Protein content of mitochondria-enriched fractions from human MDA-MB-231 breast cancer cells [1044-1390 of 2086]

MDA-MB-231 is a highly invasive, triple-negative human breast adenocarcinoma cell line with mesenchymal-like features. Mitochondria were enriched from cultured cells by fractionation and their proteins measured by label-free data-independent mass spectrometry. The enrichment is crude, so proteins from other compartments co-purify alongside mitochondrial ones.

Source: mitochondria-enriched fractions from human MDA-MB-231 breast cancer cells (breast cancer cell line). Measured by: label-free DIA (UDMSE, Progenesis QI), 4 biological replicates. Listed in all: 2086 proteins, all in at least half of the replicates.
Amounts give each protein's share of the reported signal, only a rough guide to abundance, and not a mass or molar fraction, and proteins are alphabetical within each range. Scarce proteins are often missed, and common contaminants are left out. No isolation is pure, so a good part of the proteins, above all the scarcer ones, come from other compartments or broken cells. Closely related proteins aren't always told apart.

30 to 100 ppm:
- Alpha-aminoadipic semialdehyde synthase, mitochondrial (AASS)
- Retinal-specific phospholipid-transporting ATPase ABCA4 (ABCA4)
- Phosphatidylserine lipase ABHD16A (ABHD16A)
- Complex I assembly factor ACAD9, mitochondrial (ACAD9)
- Actin-related protein 2 (ACTR2)
- A disintegrin and metalloproteinase with thrombospondin motifs 9 (ADAMTS9)
- Adhesion G protein-coupled receptor L2 (ADGRL2)
- 4-trimethylaminobutyraldehyde dehydrogenase (ALDH9A1)
- Ankyrin repeat domain-containing protein 31 (ANKRD31)
- tRNA endonuclease ANKZF1 (ANKZF1)
- Adenomatous polyposis coli protein (APC)
- Arf-GAP with Rho-GAP domain, ANK repeat and PH domain-containing protein 2 (ARAP2)
- Plasma membrane calcium-transporting ATPase 4 (ATP2B4)
- 2-oxoisovalerate dehydrogenase subunit alpha, mitochondrial (BCKDHA)
- Calcium/calmodulin-dependent protein kinase type II subunit delta (CAMK2D)
- Calmodulin-regulated spectrin-associated protein 2 (CAMSAP2)
- Calpain small subunit 2 (CAPNS2)
- Coiled-coil and C2 domain-containing protein 2A (CC2D2A)
- Cell division cycle and apoptosis regulator protein 1 (CCAR1)
- Serine/threonine-protein kinase MRCK beta (CDC42BPB)
- Cadherin-2 (CDH2)
- Cadherin-4 (CDH4)
- Centrosomal protein of 295 kDa (CEP295)
- Centrosome-associated protein 350 (CEP350)
- Cilia- and flagella-associated protein 58 (CFAP58)
- Cilia- and flagella-associated protein 65 (CFAP65)
- Cingulin (CGN)
- Chromodomain-helicase-DNA-binding protein 4 (CHD4)
- Calcineurin B homologous protein 1 (CHP1)
- Cytoskeleton-associated protein 5 (CKAP5)
- CAP-Gly domain-containing linker protein 1 (CLIP1)
- Contactin-associated protein-like 4 (CNTNAP4)
- Coatomer subunit beta' (COPB2)
- Cytochrome c oxidase subunit 7A2, mitochondrial (COX7A2)
- Cytochrome c oxidase subunit 7C, mitochondrial (COX7C)
- Rootletin (CROCC/CROCCP2)
- Cleavage stimulation factor subunit 2 (CSTF2)
- Catenin delta-1 (CTNND1)
- Probable ATP-dependent RNA helicase DDX17 (DDX17)
- Nucleolar RNA helicase 2 (DDX21)
- Dedicator of cytokinesis protein 5 (DOCK5)
- Dedicator of cytokinesis protein 7 (DOCK7)
- Cytoplasmic dynein 1 light intermediate chain 2 (DYNC1LI2)
- EH domain-binding protein 1 (EHBP1)
- Peroxisomal bifunctional enzyme (EHHADH)
- Eukaryotic translation initiation factor 2 subunit 1 (EIF2S1)
- Echinoderm microtubule-associated protein-like 5 (EML5)
- BRCA2-interacting transcriptional repressor EMSY (EMSY)
- RNA-binding protein EWS (EWSR1)
- Ezrin (EZR)
- Ubiquitin-like FUBI-ribosomal protein eS30 fusion protein (FAU)
- Flap endonuclease 1 (FEN1)
- Tyrosine-protein kinase Fer (FER)
- FYVE, RhoGEF and PH domain-containing protein 5 (FGD5)
- Peptidyl-prolyl cis-trans isomerase FKBP4 (FKBP4)
- FERM domain-containing protein 4B (FRMD4B)
- Protein furry homolog (FRY)
- Growth hormone receptor (GHR)
- Potassium/sodium hyperpolarization-activated cyclic nucleotide-gated channel 1 (HCN1)
- E3 ubiquitin-protein ligase HECTD1 (HECTD1)
- Beta-hexosaminidase subunit beta (HEXB)
- Ubiquitin-like protein ISG15 (ISG15)
- Integrin beta-4 (ITGB4)
- Lysine-specific demethylase 2B (KDM2B)
- Protein KHNYN (KHNYN)
- Kinesin-like protein KIF15 (KIF15)
- Kinesin-like protein KIF20B (KIF20B/SRSF11)
- Kinesin-1 heavy chain (KIF5B)
- Lymphocyte activation gene 3 protein (LAG3)
- Leukemia inhibitory factor receptor (LIFR)
- Acyl-CoA:lysophosphatidylglycerol acyltransferase 1 (LPGAT1)
- Lysosomal-trafficking regulator (LYST)
- Membrane-associated guanylate kinase, WW and PDZ domain-containing protein 1 (MAGI1)
- Microtubule-associated protein 1A (MAP1A)
- Mitogen-activated protein kinase kinase kinase 7 (MAP3K7)
- Microtubule-associated protein 6 (MAP6)
- Large ribosomal subunit protein mL50 (MRPL50)
- Myosin-11 (MYH11)
- Unconventional myosin-IXb (MYO9B)
- Myomesin-2 (MYOM2)
- NBPF family member NBPF1 (NBPF1)
- Neutral cholesterol ester hydrolase 1 (NCEH1)
- HECT-type E3 ubiquitin transferase (NEDD4L)
- Ribosome quality control complex subunit NEMF (NEMF)
- NACHT, LRR and PYD domains-containing protein 2 (NLRP2)
- Homeobox protein NOBOX (NOBOX)
- Nephrocystin-3 (NPHP3)
- Nuclear pore complex protein Nup155 (NUP155)
- Nucleoporin p54 (NUP54)
- Protein kinase C and casein kinase substrate in neurons protein 3 (PACSIN3)
- Serine/threonine-protein kinase PAK 5 (PAK5)
- PALM2-AKAP2 fusion protein (PALM2AKAP2)
- Protein mono-ADP-ribosyltransferase PARP14 (PARP14)
- PDZ and LIM domain protein 2 (PDLIM2)
- ATP-dependent 6-phosphofructokinase, platelet type (PFKP/PFKL)
- Phosphatidylinositol 3-kinase regulatory subunit gamma (PIK3R3)
- Piwi-like protein 1 (PIWIL1)
- Polycystin-1-like protein 2 (PKD1L2)
- Serine/threonine-protein kinase N1 (PKN1)
- Peptidyl-prolyl cis-trans isomerase A (PPIA/PPIAL4A)
- Serine/threonine-protein phosphatase 2A regulatory subunit B'' subunit alpha (PPP2R3A)
- tRNA pseudouridine synthase Pus10 (PUS10)
- Ras-related protein Rap-1A (RAP1A)
- RIPOR family member 3 (RIPOR3)
- Large ribosomal subunit protein eL19 (RPL19)
- Large ribosomal subunit protein uL2 (RPL8)
- Ribosomal RNA processing protein 1 homolog A (RRP1)
- Protein SEC13 homolog (SEC13)
- Actin-histidine N-methyltransferase (SETD3)
- SH3KBP1-binding protein 1 (SHKBP1)
- SWI/SNF-related matrix-associated actin-dependent regulator of chromatin subfamily A member 5 (SMARCA5)
- Structural maintenance of chromosomes flexible hinge domain-containing protein 1 (SMCHD1)
- Serine/threonine-protein kinase SMG1 (SMG1)
- snRNA-activating protein complex subunit 4 (SNAPC4)
- Spectrin beta chain, non-erythrocytic 2 (SPTBN2)
- Serine/arginine repetitive matrix protein 2 (SRRM2)
- Transcription elongation regulator 1 (TCERG1)
- Telomerase protein component 1 (TEP1)
- Rho guanine nucleotide exchange factor TIAM1 (TIAM1)
- Mitochondrial import inner membrane translocase subunit Tim17-B (TIMM17B)
- Mitochondrial import inner membrane translocase subunit TIM44 (TIMM44)
- Transmembrane emp24 domain-containing protein 4 (TMED4)
- TNFAIP3-interacting protein 2 (TNIP2)
- Poly [ADP-ribose] polymerase tankyrase-1 (TNKS)
- Torsin-1A-interacting protein 2 (TOR1AIP2)
- Transcription intermediary factor 1-beta (TRIM28)
- E3 ubiquitin-protein ligase TRIP12 (TRIP12)
- Tubulin alpha-4A chain (TUBA4A)
- Tubulin beta-4A chain (TUBB4A)
- E3 ubiquitin-protein ligase UBR4 (UBR4)
- Nucleolar transcription factor 1 (UBTF)
- Transitional endoplasmic reticulum ATPase (VCP)
- Syndetin (VPS50)
- Actin nucleation-promoting factor WASL (WASL)
- WD repeat-containing protein 87 (WDR87)
- YEATS domain-containing protein 2 (YEATS2)
- Zinc finger FYVE domain-containing protein 16 (ZFYVE16)
- Zinc finger MYM-type protein 4 (ZMYM4)
- Zinc finger protein 700 (ZNF700)

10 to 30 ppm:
- Beta-alanine-activating enzyme (AASDH)
- Phospholipid-transporting ATPase ABCA3 (ABCA3)
- ATP-binding cassette sub-family C member 8 (ABCC8)
- 3-ketoacyl-CoA thiolase, peroxisomal (ACAA1)
- Acyl-coenzyme A thioesterase 9, mitochondrial (ACOT9)
- Activity-dependent neuroprotector homeobox protein (ADNP)
- Anterior gradient protein 3 (AGR3)
- Protein ELYS (AHCTF1)
- RAC-alpha serine/threonine-protein kinase (AKT1/AKT3)
- Anoctamin-5 (ANO5)
- Rho GTPase-activating protein 23 (ARHGAP23)
- Rho GTPase-activating protein 24 (ARHGAP24)
- Rho GTPase-activating protein 31 (ARHGAP31)
- Astrotactin-2 (ASTN2)
- Phospholipid-transporting ATPase IF (ATP11B)
- Phospholipid-transporting ATPase IG (ATP11C)
- Potassium-transporting ATPase alpha chain 2 (ATP12A)
- Brain acid soluble protein 1 (BASP1)
- BCL-6 corepressor (BCOR)
- D-beta-hydroxybutyrate dehydrogenase, mitochondrial (BDH1)
- Transcription factor TFIIIB component B'' homolog (BDP1)
- Bridge-like lipid transfer protein family member 1 (BLTP1)
- Biorientation of chromosomes in cell division protein 1-like 1 (BOD1L1)
- Basigin (BSG)
- Mitotic checkpoint serine/threonine-protein kinase BUB1 beta (BUB1B)
- eIF5-mimic protein 1 (BZW2)
- Uncharacterized protein C17orf113 (C17orf113)
- CD151 antigen (CD151)
- CD2-associated protein (CD2AP)
- Serine/threonine-protein kinase MRCK alpha (CDC42BPA)
- Centrosomal protein of 290 kDa (CEP290)
- Cilia- and flagella-associated protein 47 (CFAP47)
- Cyclic GMP-AMP synthase (CGAS)
- Chromosome alignment-maintaining phosphoprotein 1 (CHAMP1)
- Clathrin heavy chain 2 (CLTCL1)
- Cyclic nucleotide-gated channel beta-3 (CNGB3)
- Collagen alpha-1(XXVII) chain (COL27A1)
- Coatomer subunit alpha (COPA)
- Oxygen-dependent coproporphyrinogen-III oxidase, mitochondrial (CPOX)
- Cullin-7 (CUL7)
- Disabled homolog 2-interacting protein (DAB2IP)
- Probable ATP-dependent RNA helicase DDX6 (DDX6)
- Differentially expressed in FDCP 6 homolog (DEF6)
- DENN domain-containing protein 2A (DENND2A)
- Pre-mRNA-splicing factor ATP-dependent RNA helicase PRP16 (DHX38)
- Dynein axonemal heavy chain 6 (DNAH6)
- Dynein axonemal heavy chain 8 (DNAH8)
- Desmoglein-2 (DSG2)
- EF-hand domain-containing family member B (EFHB)
- EF-hand domain-containing protein 1 (EFHC1)
- EH domain-containing protein 1 (EHD1)
- Eukaryotic translation initiation factor 3 subunit A (EIF3A)
- Eukaryotic translation initiation factor 5B (EIF5B)
- ERI1 exoribonuclease 2 (ERI2)
- EvC complex member EVC (EVC)
- Constitutive coactivator of PPAR-gamma-like protein 1 (FAM120A)
- Protein FAM76A (FAM76A)
- Protein FAM83C (FAM83C)
- Protein FAM98C (FAM98C)
- Fanconi-associated nuclease 1 (FAN1)
- FERM, ARHGEF and pleckstrin domain-containing protein 1 (FARP1)
- Fibulin-1 (FBLN1)
- Peptidyl-prolyl cis-trans isomerase FKBP8 (FKBP8)
- Fibronectin type-III domain-containing protein 3A (FNDC3A)
- Neutral alpha-glucosidase AB (GANAB)
- Grainyhead-like protein 2 homolog (GRHL2)
- General transcription factor IIF subunit 1 (GTF2F1)
- General transcription factor 3C polypeptide 1 (GTF3C1)
- General transcription factor 3C polypeptide 5 (GTF3C5)
- Protein GVQW3 (GVQW3)
- Histone H1.10 (H1-10)
- Histidine--tRNA ligase, mitochondrial (HARS2)
- Host cell factor 2 (HCFC2)
- Probable E3 ubiquitin-protein ligase HECTD2 (HECTD2)
- Huntingtin-interacting protein 1-related protein (HIP1R)
- Helicase-like transcription factor (HLTF)
- Non-histone chromosomal protein HMG-14 (HMGN1)
- Heterogeneous nuclear ribonucleoprotein A1-like 2 (HNRNPA1L2)
- Peroxisomal multifunctional enzyme type 2 (HSD17B4)
- E3 ubiquitin-protein ligase HUWE1 (HUWE1)
- Little elongation complex subunit 2 (ICE2)
- Immunoglobulin-like and fibronectin type III domain-containing protein 1 (IGFN1/WRAP53)
- Interleukin enhancer-binding factor 3 (ILF3)
- Lysine-specific demethylase 5C (KDM5C)
- Kinase D-interacting substrate of 220 kDa (KIDINS220)
- Kinesin-like protein KIF16B (KIF16B)
- Kinesin-like protein KIF1C (KIF1C)
- Kelch-like protein 20 (KLHL20)
- Histone-lysine N-methyltransferase 2A (KMT2A)
- Delta(14)-sterol reductase LBR (LBR)
- Plastin-2 (LCP1)
- LEM domain-containing protein 2 (LEMD2)
- DISP complex protein LRCH3 (LRCH3)
- Prolow-density lipoprotein receptor-related protein 1 (LRP1)
- Leucine-rich repeat and coiled-coil domain-containing protein 1 (LRRCC1)
- Leucine-rich repeat flightless-interacting protein 2 (LRRFIP2)
- E3 ubiquitin-protein ligase listerin (LTN1)
- Mitogen-activated protein kinase kinase kinase 4 (MAP3K4)
- Mitogen-activated protein kinase kinase kinase 9 (MAP3K9)
- Mitogen-activated protein kinase kinase kinase kinase 5 (MAP4K5)
- Serine/threonine-protein kinase MARK2 (MARK2)
- MAP/microtubule affinity-regulating kinase 4 (MARK4)
- Methylcrotonoyl-CoA carboxylase subunit alpha, mitochondrial (MCCC1)
- NADP-dependent malic enzyme, mitochondrial (ME3)
- Mediator of RNA polymerase II transcription subunit 13 (MED13)
- Matrix metalloproteinase-24 (MMP24)
- Protein MON2 homolog (MON2)
- Large ribosomal subunit protein uL4m (MRPL4)
- Small ribosomal subunit protein bS6m (MRPS6)
- Ribosome-recycling factor, mitochondrial (MRRF)
- Protein LYRIC (MTDH)
- E3 ubiquitin-protein ligase MYCBP2 (MYCBP2)
- Myosin-6 (MYH6)
- Unconventional myosin-XVIIIa (MYO18A)
- Myosin-IIIb (MYO3B)
- Myopalladin (MYPN)
- N-acetylated-alpha-linked acidic dipeptidase 2 (NAALAD2)
- Beta-soluble NSF attachment protein (NAPB)
- Nuclear receptor corepressor 2 (NCOR2)
- Cytochrome c oxidase subunit NDUFA4 (NDUFA4)
- NADH dehydrogenase [ubiquinone] iron-sulfur protein 7, mitochondrial (NDUFS7)
- Neugrin (NGRN)
- Neurogenic locus notch homolog protein 1 (NOTCH1)
- NPC1-like intracellular cholesterol transporter 1 (NPC1L1)
- Neuroplastin (NPTN)
- Histone-lysine N-methyltransferase, H3 lysine-36 specific (NSD1)
- Nuclear pore complex protein Nup205 (NUP205)
- Nuclear pore complex protein Nup98-Nup96 (NUP98)
- Serine/threonine-protein kinase OSR1 (OXSR1)
- Polyadenylate-binding protein 1 (PABPC1)
- Palladin (PALLD)
- Peptidyl-glycine alpha-amidating monooxygenase (PAM)
- Bifunctional 3'-phosphoadenosine 5'-phosphosulfate synthase 2 (PAPSS2)
- Protocadherin-15 (PCDH15)
- PDZ domain-containing protein 7 (PDZD7)
- PDZ domain-containing RING finger protein 4 (PDZRN4)
- Pleckstrin homology-like domain family B member 1 (PHLDB1)
- 1-phosphatidylinositol 4,5-bisphosphate phosphodiesterase gamma-1 (PLCG1)
- Mitochondrial-processing peptidase subunit beta (PMPCB)
- Nuclear envelope pore membrane protein POM 121C (POM121C/POM121/POM121B/…)
- Putative POTE ankyrin domain family member M (POTEM/POTEH/POTEG)
- Pre-mRNA-processing-splicing factor 8 (PRPF8)
- 26S proteasome non-ATPase regulatory subunit 5 (PSMD5)
- Tyrosine-protein phosphatase non-receptor type 9 (PTPN9)
- Receptor-type tyrosine-protein phosphatase beta (PTPRB)
- Ras-related protein Rab-43 (RAB43)
- Arginine--tRNA ligase, cytoplasmic (RARS1)
- GTP-binding protein Rhes (RASD2)
- RNA-binding protein 15 (RBM15)
- RNA-binding motif protein, X-linked-like-2 (RBMXL2)
- DNA repair protein REV1 (REV1)
- Transcription factor RFX4 (RFX4)
- Telomere-associated protein RIF1 (RIF1)
- Protein fantom (RPGRIP1L)
- Large ribosomal subunit protein uL22 (RPL17)
- Large ribosomal subunit protein eL30 (RPL30)
- Small ribosomal subunit protein eS25 (RPS25)
- Ribosomal protein S6 kinase alpha-3 (RPS6KA3)
- Sterile alpha motif domain-containing protein 9 (SAMD9)
- SANT and BTB domain regulator of class switch recombination (SANBR)
- SAM and SH3 domain-containing protein 1 (SASH1)
- Protein transport protein Sec16A (SEC16A)
- Splicing factor, proline- and glutamine-rich (SFPQ)
- Shugoshin 2 (SGO2)
- Serine hydroxymethyltransferase, cytosolic (SHMT1)
- Solute carrier family 12 member 7 (SLC12A7)
- Neutral amino acid transporter B(0) (SLC1A5)
- Electrogenic aspartate/glutamate antiporter SLC25A12, mitochondrial (SLC25A12)
- SWI/SNF complex subunit SMARCC2 (SMARCC2)
- Sphingomyelin phosphodiesterase 4 (SMPD4)
- U1 small nuclear ribonucleoprotein C (SNRPC)
- Cytospin-A (SPECC1L)
- Spectrin beta chain, non-erythrocytic 4 (SPTBN4)
- Afadin- and alpha-actinin-binding protein (SSX2IP)
- Double-stranded RNA-binding protein Staufen homolog 2 (STAU2)
- SUN domain-containing protein 1 (SUN1)
- Transcriptional protein SWT1 (SWT1)
- Ras/Rap GTPase-activating protein SynGAP (SYNGAP1)
- Synaptotagmin-like protein 2 (SYTL2)
- Tectonin beta-propeller repeat-containing protein 1 (TECPR1)
- THO complex subunit 2 (THOC2)
- tRNA (guanine(6)-N(2))-methyltransferase THUMP3 (THUMPD3)
- Tigger transposable element-derived protein 1 (TIGD1)
- Transmembrane emp24 domain-containing protein 10 (TMED10)
- Voltage-gated monoatomic cation channel TMEM109 (TMEM109)
- Transmembrane protein 43 (TMEM43)
- TATA element modulatory factor (TMF1)
- Thiol S-methyltransferase TMT1A (TMT1A)
- TRIO and F-actin-binding protein (TRIOBP)
- Tau-tubulin kinase 2 (TTBK2)
- Tetratricopeptide repeat protein 28 (TTC28)
- E3 ubiquitin-protein ligase TTC3 (TTC3)
- Tubulin gamma-1 chain (TUBG1/TUBG2)
- Ubiquitin-conjugating enzyme E2 N (UBE2N)
- Ubiquitin carboxyl-terminal hydrolase 37 (USP37)
- Ubiquitin carboxyl-terminal hydrolase 43 (USP43)
- U3 small nucleolar RNA-associated protein 14 homolog A (UTP14A)
- UV radiation resistance-associated gene protein (UVRAG)
- Valine--tRNA ligase (VARS1)
- Synaptic vesicle membrane protein VAT-1 homolog (VAT1)
- Intermembrane lipid transfer protein VPS13A (VPS13A)
- WD repeat-containing and planar cell polarity effector protein fritz homolog (WDPCP)
- 14-3-3 protein beta/alpha (YWHAB)
- Zinc finger B-box domain-containing protein 1 (ZBBX)
- Zinc finger CCCH domain-containing protein 13 (ZC3H13)
- Zinc finger homeobox protein 4 (ZFHX4)
- 5'-3' DNA helicase ZGRF1 (ZGRF1)
- Zinc finger protein 585A (ZNF585A)